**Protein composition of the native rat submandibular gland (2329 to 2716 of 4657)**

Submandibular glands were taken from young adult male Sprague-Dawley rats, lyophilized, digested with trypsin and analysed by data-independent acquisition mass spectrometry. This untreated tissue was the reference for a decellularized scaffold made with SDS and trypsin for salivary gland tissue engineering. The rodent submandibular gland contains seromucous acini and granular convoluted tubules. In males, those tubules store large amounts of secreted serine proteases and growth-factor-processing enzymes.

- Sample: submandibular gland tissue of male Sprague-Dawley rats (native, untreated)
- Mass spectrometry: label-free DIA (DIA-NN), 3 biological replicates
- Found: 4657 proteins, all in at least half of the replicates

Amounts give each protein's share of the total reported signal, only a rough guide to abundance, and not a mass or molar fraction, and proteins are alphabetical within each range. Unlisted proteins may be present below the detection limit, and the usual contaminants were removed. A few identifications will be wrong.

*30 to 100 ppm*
AABR07034729.1 (Ig-like domain-containing protein); Abcc4 (ATP-binding cassette subfamily C member 4); Abhd13 (Protein ABHD13); Acot13 (Acyl-CoA thioesterase 13); Acp3 (Prostatic acid phosphatase); Acss3 (Acyl-CoA synthetase short-chain family member 3, mitochondrial); Actr1b (Actin related protein 1B); Acyp1 (acylphosphatase); Adgre5 (Adhesion G protein-coupled receptor E5); Ago1 (Protein argonaute-1); Aip (AH receptor-interacting protein); Akap1 (A-kinase anchor protein 1, mitochondrial); Akap2 (A-kinase anchor protein 2); Akt1s1 (AKT1 substrate 1); Aldoc (Fructose-bisphosphate aldolase C); Alg11 (GDP-Man:Man(3)GlcNAc(2)-PP-Dol alpha-1,2-mannosyltransferase); Alg9 (Mannosyltransferase); Appl2 (DCC-interacting protein 13-beta).
Aqp5 (Aquaporin-5); Arfgef3 (ARFGEF family member 3); Arhgap17 (Rho GTPase-activating protein 17); Arhgdib (Rho GDP dissociation inhibitor beta); Arid1a (AT-rich interaction domain 1A); Ascc2 (Activating signal cointegrator 1 complex subunit 2); Ascc3 (Activating signal cointegrator 1 complex subunit 3); Atl2 (Atlastin GTPase 2); Atp1a3 (Sodium/potassium-transporting ATPase subunit alpha-3); Atp2c1 (Calcium-transporting ATPase type 2C member 1); Atp6v1b1 (Vacuolar proton pump subunit B); Atxn2 (Ataxin 2); Auh (Methylglutaconyl-CoA hydratase, mitochondrial); Azgp1 (Zinc-alpha-2-glycoprotein); Basp1 (Brain acid soluble protein 1); Bcam (Basal cell adhesion molecule); Bclaf1 (Mitochondrial fission regulator 2); C1galt1c1 (C1GALT1-specific chaperone 1).
C1qa (Complement C1q subcomponent subunit A); Cacul1 (CDK2-associated and cullin domain-containing protein 1); Camsap3 (Calmodulin regulated spectrin-associated protein family, member 3); Ccar1 (Cell division cycle and apoptosis regulator protein 1); Ccar2 (Cell cycle and apoptosis regulator 2); Ccdc6 (Coiled-coil domain containing 6); Cd34 (CD34 antigen isoform 2); Cd99l2 (CD99 antigen-like protein 2); Cert1 (Ceramide transfer protein); Cfi (Complement factor I); Chchd4 (Mitochondrial intermembrane space import and assembly protein 40); Ciao1 (Probable cytosolic iron-sulfur protein assembly protein CIAO1); Cisd3 (CDGSH iron sulfur domain 3); Ckap5 (Cytoskeleton-associated protein 5); Clcnkb (Chloride channel protein ClC-Kb); Clec3b; Clip2 (CAP-Gly domain-containing linker protein 2); Clptm1l (Lipid scramblase CLPTM1L).
Coa6 (Cytochrome c oxidase assembly factor 6); Col5a3 (Collagen type V alpha 3 chain); Cops5 (COP9 signalosome complex subunit 5); Cops6 (COP9 signalosome complex subunit 6); Crabp1 (Cellular retinoic acid-binding protein 1); Crbn (Protein cereblon); Cryl1 (Lambda-crystallin homolog); Csk (Tyrosine-protein kinase CSK); Cul3 (Cullin-3); Cxadrl1 (Coxsackie virus and adenovirus receptor-like 1); Cyp51a1 (Lanosterol 14-alpha demethylase); Czib (CXXC motif containing zinc binding protein); Dab2 (Disabled homolog 2); Dcaf8 (DDB1- and CUL4-associated factor 8); Dctn4 (Dynactin subunit 4); Ddx42 (ATP-dependent RNA helicase DDX42); Ddx46 (Probable ATP-dependent RNA helicase DDX46); Dennd4c (DENN domain containing 4C).
Dhx30 (ATP-dependent RNA helicase DHX30); Dnajb2 (DnaJ heat shock protein family (Hsp40) member B2); Dnajc11 (DnaJ homolog subfamily C member 11); Dnase2 (Deoxyribonuclease-2-alpha); Dock7 (Dedicator of cytokinesis 7); Dop1b (DOP1 leucine zipper like protein B); Ecsit (Evolutionarily conserved signaling intermediate in Toll pathway, mitochondrial); Eef2k (Eukaryotic elongation factor 2 kinase); Efr3a (EFR3 homolog A); Eif2b3 (Translation initiation factor eIF2B subunit gamma); Elmo1 (Engulfment and cell motility 1); Elp1 (Elongator complex protein 1); Elp3 (Elongator complex protein 3); Emilin1 (Elastin microfibril interfacer 1); Enah (Protein enabled homolog); Endod1 (Endonuclease domain containing 1); Enpp5 (Ectonucleotide pyrophosphatase/phosphodiesterase family member 5); ENSRNOG00000064041 (Ig-like domain-containing protein).
ENSRNOG00000066380 (Ig-like domain-containing protein); ENSRNOG00000066892 (Immunoglobulin V-set domain-containing protein); Ephx2 (Bifunctional epoxide hydrolase 2); Eps15 (Epidermal growth factor receptor pathway substrate 15); Erlec1 (Endoplasmic reticulum lectin); Fam114a2 (Family with sequence similarity 114, member A2); Fam136a (Protein FAM136A); Fam162a (Protein FAM162A); Fam241b (Family with sequence similarity 241 member B); Fam91a1 (Fam91a1 protein); Fap (Fibroblast activation protein, alpha); Fbxo7 (F-box only protein 7); Fdps (Farnesyl pyrophosphate synthase); Fgf1 (Fibroblast growth factor 1); Fkbp15 (peptidylprolyl isomerase); Fkbp8 (Peptidyl-prolyl cis-trans isomerase FKBP8); Flot2 (Flotillin-2); Fnbp1l (Formin-binding protein 1-like).
Fscn1 (Fascin); Fundc2 (FUN14 domain-containing protein 2); Galnt10 (Polypeptide N-acetylgalactosaminyltransferase 10); Galt (Galactose-1-phosphate uridylyltransferase); Gart (Trifunctional purine biosynthetic protein adenosine-3); Gba1 (Glucosylceramidase); Gca (Grancalcin); Gclm (Glutamate--cysteine ligase regulatory subunit); Gfer (FAD-linked sulfhydryl oxidase ALR); Gfm1 (Elongation factor G, mitochondrial); Gk (Glycerol kinase); Gnptg; Golt1b (Golgi transport 1B); Gpc4 (Glypican 4); Gpr108 (Protein GPR108); Gstt2 (Glutathione S-transferase theta-2); Gstz1 (Maleylacetoacetate isomerase); Gtf2f1 (General transcription factor IIF subunit 1).
Gtf2i (General transcription factor II-I); H1-1 (Histone H1.1); Hba-a3 (Hemoglobin alpha, adult chain 3); Hccs (Holocytochrome c-type synthase); Hcls1 (Hematopoietic cell specific Lyn substrate 1); Hdgfl3 (Hepatoma-derived growth factor-related protein 3); Hmbs (Porphobilinogen deaminase); Hmga1 (High mobility group protein HMG-I/HMG-Y); Hnrnpul1 (Heterogeneous nuclear ribonucleoprotein U-like 1); Hpcal1 (Hippocalcin-like protein 1); Hs1bp3 (HCLS1-binding protein 3); Hsph1 (Heat shock protein 105 kDa); Ifi35 (Interferon-induced protein 35); Ilvbl (2-hydroxyacyl-CoA lyase 2); Impdh2 (Inosine-5'-monophosphate dehydrogenase 2); Ipo5 (Importin 5); Ipo7 (Importin 7); Irf2bp2 (Interferon regulatory factor 2 binding protein 2).
Iscu (Iron-sulfur cluster assembly enzyme ISCU); Itfg1 (T-cell immunomodulatory protein); Itgb5 (Integrin beta); Itpkb (Inositol-trisphosphate 3-kinase B); Itpr1 (Inositol 1,4,5-trisphosphate-gated calcium channel ITPR1); Kif21a (Kinesin family member 21A); Klc4 (Kinesin light chain 4); Kti12 (Protein KTI12 homolog); Kyat1 (Kynurenine--oxoglutarate transaminase 1); Kyat3 (Kynurenine--oxoglutarate transaminase 3); Lama1 (Basement membrane-specific heparan sulfate proteoglycan core protein); Lamtor5 (Ragulator complex protein LAMTOR5); Lbr (Delta(14)-sterol reductase LBR); Lmod1 (Leiomodin-1); Lrpap1 (Alpha-2-macroglobulin receptor-associated protein); Lsm6 (U6 snRNA-associated Sm-like protein LSm6); Lss (Lanosterol synthase); Luc7l3 (Luc7-like protein).
Man2a1 (Alpha-mannosidase 2); Man2c1 (Alpha-mannosidase 2C1); Mansc1 (MANSC domain containing 1); Map2 (Microtubule-associated protein 2); Map4k5 (Mitogen-activated protein kinase kinase kinase kinase); Map6 (Microtubule-associated protein 6); Mark2 (Serine/threonine-protein kinase MARK2); Mcam (Cell surface glycoprotein MUC18); Mdp1 (Magnesium-dependent phosphatase 1); Mecp2 (Methyl-CpG-binding protein 2); Mecr (Enoyl-[acyl-carrier-protein] reductase, mitochondrial); Mepce (RNA methyltransferase); Mfap5 (Microfibril associated protein 5); Mindy1 (Ubiquitin carboxyl-terminal hydrolase MINDY-1); Mix23 (Protein MIX23); Mlkl (Mixed lineage kinase domain-like protein); Mrpl21 (Large ribosomal subunit protein bL21m); Mrps17.
Mthfd2 (methenyltetrahydrofolate cyclohydrolase); Mtx1 (Metaxin-1); Mtx2 (Metaxin-2); Mycbp (Myc binding protein); Myef2 (Myelin expression factor 2); Myg1 (MYG1 exonuclease); Naa10 (N-terminal amino-acid N(alpha)-acetyltransferase NatA); Nagk (N-acetyl-D-glucosamine kinase); Napa (Alpha-soluble NSF attachment protein); Nat1 (Arylamine N-acetyltransferase 1); Nav1 (Neuron navigator 1); Ncbp1 (Nuclear cap-binding protein subunit 1); Ndufa11 (NADH dehydrogenase [ubiquinone] 1 alpha subcomplex subunit 11); Ndufaf1 (Complex I intermediate-associated protein 30, mitochondrial); Ndufaf3 (NADH dehydrogenase [ubiquinone] 1 alpha subcomplex assembly factor 3); Ndufaf4 (NADH dehydrogenase [ubiquinone] 1 alpha subcomplex assembly factor 4); Nectin2 (Nectin cell adhesion molecule 2); Nfix (Nuclear factor 1).
Nhp2 (H/ACA ribonucleoprotein complex subunit 2); Nlrx1 (NLR family member X1); Nrbp2 (Nuclear receptor-binding protein 2); Nrdc (Nardilysin); Nubp1 (Cytosolic Fe-S cluster assembly factor NUBP1); Nudt19 (Acyl-coenzyme A diphosphatase NUDT19); Nudt3 (Diphosphoinositol polyphosphate phosphohydrolase 1); Nup214 (Nucleoporin 214); Nup35 (Nucleoporin NUP35); Nup58 (Nucleoporin p58/p45); Nup88 (Nuclear pore complex protein Nup88); Nup93 (Nuclear pore complex protein Nup93); Nxn (Nucleoredoxin); Ogt (UDP-N-acetylglucosamine--peptide N-acetylglucosaminyltransferase 110 kDa subunit); Omp (Olfactory marker protein); Osbpl1a (Oxysterol-binding protein-related protein 1); Oxsm (3-oxoacyl-[acyl-carrier-protein] synthase, mitochondrial); Oxsr1 (Serine/threonine-protein kinase OSR1).
Pafah2 (Platelet-activating factor acetylhydrolase 2, cytoplasmic); Pcdh1 (Protocadherin 1); Pcolce (Procollagen C-endopeptidase enhancer 1); Pdk1 ([Pyruvate dehydrogenase (acetyl-transferring)] kinase isozyme 1, mitochondrial); Pdlim3 (PDZ and LIM domain protein 3); Pdlim7 (PDZ and LIM domain protein 7); Pds5b (Sister chromatid cohesion protein PDS5 homolog B); Pelo (Protein pelota homolog); Pex14 (Peroxisomal membrane protein PEX14); Pgap1 (GPI inositol-deacylase); Phactr4 (Phosphatase and actin regulator 4); Phlda1 (Pleckstrin homology-like domain family A member 1); Pi4ka (Phosphatidylinositol 4-kinase alpha); Plcb3 (1-phosphatidylinositol 4,5-bisphosphate phosphodiesterase beta-3); Plcd1 (1-phosphatidylinositol 4,5-bisphosphate phosphodiesterase delta-1); Pmpca (Mitochondrial-processing peptidase subunit alpha); Podxl (Podocalyxin); Poglut1 (Protein O-glucosyltransferase 1).
Poldip3 (DNA polymerase delta interacting protein 3); Polr2b (DNA-directed RNA polymerase subunit beta); Pon1 (Serum paraoxonase/arylesterase 1); Ppat (Amidophosphoribosyltransferase); Ppdpf (Pancreatic progenitor cell differentiation and proliferation factor); Ppil1 (Peptidyl-prolyl cis-trans isomerase); Ppm1k (Protein phosphatase Mn(2+)-dependent 1K); Ppm1l; Ppp1r7 (Protein phosphatase 1 regulatory subunit 7); Ppp2r5b (Serine/threonine-protein phosphatase 2A 56 kDa regulatory subunit beta isoform); Ppp2r5c (Serine/threonine-protein phosphatase 2A 56 kDa regulatory subunit); Prkaa1 (5'-AMP-activated protein kinase catalytic subunit alpha-1); Prkab1 (5'-AMP-activated protein kinase subunit beta-1); Prkcd (Protein kinase C delta type); Prpf6 (Pre-mRNA-processing factor 6); Prrc2a (Protein PRRC2A); Prxl2a (Peroxiredoxin-like 2A); Psip1 (PC4 and SFRS1-interacting protein).
Psmb5 (Proteasome subunit beta type-5); Psmc5 (26S proteasome regulatory subunit 8); Psmd5 (26S proteasome non-ATPase regulatory subunit 5); Ptprk (protein-tyrosine-phosphatase); Pum1 (Pumilio homolog 1); Pyroxd2 (Pyridine nucleotide-disulfide oxidoreductase domain-containing protein 2); Q6AY72 (UPF0449 protein C19orf25 homolog); Qsox1 (Sulfhydryl oxidase 1); Rab33b (small monomeric GTPase); Rab3gap1 (Rab3 GTPase-activating protein catalytic subunit); Rac2 (small monomeric GTPase); Ralgapb (Ral GTPase-activating protein subunit beta); Rap1gap2 (RAP1 GTPase activating protein 2); Rap2b (Ras-related protein Rap-2b); Rbm17 (Splicing factor 45); Rbm3 (RNA-binding protein 3); Recql (ATP-dependent DNA helicase Q1); Reps2 (RALBP1 associated Eps domain containing 2).
Rhot1 (Ras homolog gene family member T1); Rmc1 (Regulator of MON1-CCZ1); Rnf126 (E3 ubiquitin-protein ligase RNF126); Rnmt (mRNA cap guanine-N(7) methyltransferase); Rnps1 (RNA-binding protein with serine-rich domain 1); Rragc (Ras-related GTP-binding protein); Rtn4ip1 (NAD(P)H oxidoreductase RTN4IP1, mitochondrial); Rufy3 (Protein RUFY3); Rwdd4 (RWD domain-containing protein 4); S100a4 (Protein S100-A4); Sart1 (U4/U6.U5 tri-snRNP-associated protein 1); Sart3 (Spliceosome associated factor 3, U4/U6 recycling protein); Sdf4 (45 kDa calcium-binding protein); Sec61gl2 (Protein transport protein Sec61 subunit gamma); Selenof (Selenoprotein F); Selenos (Selenoprotein S); Selenot (Thioredoxin reductase-like selenoprotein T); Serpinb6b (Serine (or cysteine) peptidase inhibitor, clade B, member 6b).
Sf3a2 (Splicing factor 3A subunit 2); Sfxn2 (Sidoreflexin); Sirt2 (NAD-dependent protein deacetylase sirtuin-2); Slc25a10 (Mitochondrial dicarboxylate carrier); Slc25a24 (Solute carrier family 25 member 24); Slc35a2 (Solute carrier family 35 member A2); Slc41a1 (Solute carrier family 41 member); Slc44a4 (Choline transporter-like protein 4); Slc7a1 (High affinity cationic amino acid transporter 1); Slmap (Sarcolemmal membrane-associated protein); Smarcd2 (SWI/SNF-related matrix-associated actin-dependent regulator of chromatin subfamily D member 2); Smarce1 (SWI/SNF-related matrix-associated actin-dependent regulator of chromatin subfamily E member 1); Smc3 (Structural maintenance of chromosomes protein 3); Smim14 (Small integral membrane protein 14); Smpdl3b (Acid sphingomyelinase-like phosphodiesterase); Snrpc (U1 small nuclear ribonucleoprotein C); Son (SON DNA and RNA binding protein); Sorbs1 (Sorbin and SH3 domain containing 1).
Spart (Spartin); Spast (Spastin); Spryd7 (SPRY domain-containing protein 7); Srrm1 (Serine and arginine repetitive matrix 1); Ssrp1 (FACT complex subunit SSRP1); St14 (Suppressor of tumorigenicity 14 protein homolog); Stat5b (Signal transducer and activator of transcription 5B); Stat6 (Signal transducer and activator of transcription); Steap4 (Metalloreductase STEAP4); Stk26 (non-specific serine/threonine protein kinase); Stk3 (Serine/threonine-protein kinase 3); Stom (Stomatin); Strn (Striatin); Strn4 (Striatin 4); Stub1 (E3 ubiquitin-protein ligase CHIP); Supt16h (FACT complex subunit); Svil (Supervillin); Synj2 (Synaptojanin-2).
Synrg (Synergin gamma); Sytl3 (Synaptotagmin-like protein 3); Sytl4 (Synaptotagmin-like protein 4); Tacc2 (Transforming, acidic coiled-coil containing protein 2); Tanc1 (Protein TANC1); Tapbp (TAP binding protein); Tbc1d30 (TBC1 domain family member 30); Tcerg1 (Transcription elongation regulator 1); Tcf25 (Ribosome quality control complex subunit TCF25); Tecr (Very-long-chain enoyl-CoA reductase); Tgfb2 (Transforming growth factor beta-2 proprotein); Tial1 (Tia1 cytotoxic granule-associated RNA binding protein-like 1); Timm23 (Mitochondrial import inner membrane translocase subunit Tim23); Tkfc (Triokinase/FMN cyclase); Tmem30b (Cell cycle control protein); Tmem63a (Transmembrane protein 63a); Tmem65 (Transmembrane protein 65); Tmf1 (TATA element modulatory factor 1).
Tmx2 (Thioredoxin-related transmembrane protein 2); Tnxb (Tenascin XB); Tom1l2 (Target of myb1 like 2 membrane trafficking protein); Top2b (DNA topoisomerase 2); Tpm2 (Tropomyosin beta chain); Trpm4 (Transient receptor potential cation channel subfamily M member 4); Ttc1 (Tetratricopeptide repeat protein 1); Tubg1 (Tubulin gamma-1 chain); Txn2 (Thioredoxin, mitochondrial); Txnrd2 (Thioredoxin reductase 2, mitochondrial); Uba3 (NEDD8-activating enzyme E1 catalytic subunit); Ubap2l (Ubiquitin associated protein 2-like); Ube4a (Ubiquitin conjugation factor E4 A); Ubqln2 (Ubiquilin 2); Ubr4 (E3 ubiquitin-protein ligase UBR4); Ubxn1 (UBX domain-containing protein 1); Ubxn4 (UBX domain-containing protein 4); Uchl3 (Ubiquitin carboxyl-terminal hydrolase isozyme L3).
Ugdh (UDP-glucose 6-dehydrogenase); Ugt1a6 (UDP-glucuronosyltransferase 1A6); Uqcr10 (Complex III subunit 9); Urod (Uroporphyrinogen decarboxylase); Usp39 (Ubiquitin carboxyl-terminal hydrolase 39); Usp47 (Ubiquitin carboxyl-terminal hydrolase 47); Usp7 (Ubiquitin carboxyl-terminal hydrolase 7); Vcpip1 (Deubiquitinating protein VCPIP1); Vmac (Vimentin-type intermediate filament-associated coiled-coil protein); Vps13a (Vacuolar protein sorting 13 homolog A); Vps53 (Vacuolar protein sorting-associated protein 53 homolog); Vti1b (Vesicle transport through interaction with t-SNAREs homolog 1B); Vwa8 (von Willebrand factor A domain-containing protein 8); Washc2 (WASH complex subunit 2); Wasl (Actin nucleation-promoting factor WASL); Wbp2 (WW domain-binding protein 2); Wdr11 (WD repeat domain 11); Wfs1 (Wolframin ER transmembrane glycoprotein).
Wipf2 (WAS/WASL interacting protein family, member 2); Wipi1 (WD repeat domain phosphoinositide-interacting protein 1); Wnk1 (Serine/threonine-protein kinase WNK1); Xrn2 (5'-3' exoribonuclease); Yif1b (Protein YIF1B); Yipf4 (Protein YIPF4); Ykt6 (Synaptobrevin homolog YKT6); Ythdf1 (YTH domain-containing family protein); Ywhah (14-3-3 protein eta); Zfp598 (RING-type E3 ubiquitin transferase).